mrpl3 Large ribosomal subunit protein uL3m in Danio rerio [A0A0R4IY00]

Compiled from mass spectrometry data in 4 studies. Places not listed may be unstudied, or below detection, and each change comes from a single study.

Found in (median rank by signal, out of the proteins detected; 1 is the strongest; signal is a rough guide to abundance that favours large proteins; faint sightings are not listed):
* embryo | rank 1500 of 3800 (1 study)
* ventricle | rank 2000 of 5000 (1 study)
* atrium | rank 2000 of 5300 (1 study)
* PAC2 cells | rank 2700 of 6400 (1 study)
* larval trunk | rank 3000 of 5700 (1 study)

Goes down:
* day 28 (late stationary phase) vs day 4 (early exponential phase) — zebrafish PAC2 embryonic cell line cultured cells — 1.6x (n=3)
* day 18 (early stationary phase) vs day 7 (mid-exponential phase) — zebrafish PAC2 embryonic cell line cultured cells — 1.6x (n=3)